**NUDT21 (Cleavage and polyadenylation specificity factor subunit 5), Gallus gallus [A0A8V0ZZL5]**

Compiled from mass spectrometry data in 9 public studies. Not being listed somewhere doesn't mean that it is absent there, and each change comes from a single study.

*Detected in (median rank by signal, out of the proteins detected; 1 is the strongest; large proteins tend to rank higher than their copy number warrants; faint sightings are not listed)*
  chondrogenic micromass culture  no. 480 of 5900 (1 study)
  DT40 cells  no. 850 of 5100 (2 studies, 340 to 1400)
  bursa of Fabricius (Gallus gallus with Reticuloendotheliosis virus)  no. 1100 of 5600 (1 study)
  midbrain  no. 1200 of 5800 (1 study)
  brain  no. 1400 of 6300 (1 study)
  embryonic fibroblasts  no. 1200 of 2300 (1 study)
  liver  no. 2100 of 5300 (1 study)

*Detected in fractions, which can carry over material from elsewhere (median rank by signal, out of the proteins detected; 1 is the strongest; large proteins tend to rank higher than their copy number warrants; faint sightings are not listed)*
  DT40 cells, chromatin  no. 810 of 5700 (1 study)

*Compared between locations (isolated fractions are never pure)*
  migrasomes (collagen) vs cell body — Gallus gallus embryo cells — 2.1-fold lower (n=3)
  migrasomes (trypsin) vs cell body — Gallus gallus embryo cells — 2.3-fold lower (n=2)